Bacillus subtilis dltA, D-alanine--D-alanyl carrier protein ligase

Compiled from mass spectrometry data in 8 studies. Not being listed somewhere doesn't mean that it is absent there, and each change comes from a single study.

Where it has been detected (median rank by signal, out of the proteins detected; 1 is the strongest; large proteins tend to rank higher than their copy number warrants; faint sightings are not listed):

- cultured cells	rank 340 of 1700 (7 studies, 87 to 500)
- pellicle biofilm	rank 480 of 2500 (1 study)

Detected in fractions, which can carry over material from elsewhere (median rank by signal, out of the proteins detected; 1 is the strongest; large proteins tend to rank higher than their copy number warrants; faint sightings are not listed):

- cultured cells, soluble fraction	rank 160 of 1700 (1 study)

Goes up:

- Bacillus subtilis cultures grown in LB medium at 37 °C; ymcA deletion vs wild type, before heat shock: 1.9× (n=3)
- Bacillus subtilis cultures grown in LB medium at 37 °C; ymcA deletion vs wild type, 60 min after shift to 54 °C: 1.8× (n=3)
- Bacillus subtilis 168 cells grown in LB; ymcA deletion vs wild type, late exponential phase: 1.7× (n=4)
- Bacillus subtilis 168 cells grown in LB; ymcA deletion vs (p)ppGpp0 parent, late exponential phase: 2.2× (n=4)

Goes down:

- Bacillus subtilis PY79 wild-type cells; 3% ethanol (60 min) vs untreated: 3.3× (n=3)
- Bacillus subtilis PY79 cells with clean deletion of rsbRA-rsbS and all other stressosome components; 3% ethanol (60 min) vs untreated, in stressosome deletion strain: 2.3× (n=3)
- Bacillus subtilis PY79 cells with stop codons in rsbRA and rsbS and deletion of other stressosome components; 3% ethanol (60 min) vs untreated, in rsbRA/rsbS stop-codon strain: 5× (n=3)
- Bacillus subtilis cultures grown in LB medium at 37 °C; 30 min at 54 °C vs before heat shock, wild type: 1.6× (n=3)
- Bacillus subtilis cultures grown in LB medium at 37 °C; 60 min at 54 °C vs before heat shock, wild type: 2.7× (n=3)
- Bacillus subtilis cultures grown in LB medium at 37 °C; 30 min at 54 °C vs before heat shock, ymcA deletion: 1.8× (n=3)
- Bacillus subtilis cultures grown in LB medium at 37 °C; 60 min at 54 °C vs before heat shock, ymcA deletion: 2.7× (n=3)
- Bacillus subtilis 168 cells grown in LB; transition phase vs late exponential phase, wild type: 8× (n=4)
- Bacillus subtilis 168 cells grown in LB; transition phase vs late exponential phase, ymcA deletion: 3.3× (n=4)
- Bacillus subtilis 168 cells grown in LB; transition phase vs late exponential phase, (p)ppGpp0 mutant: 2.1× (n=4)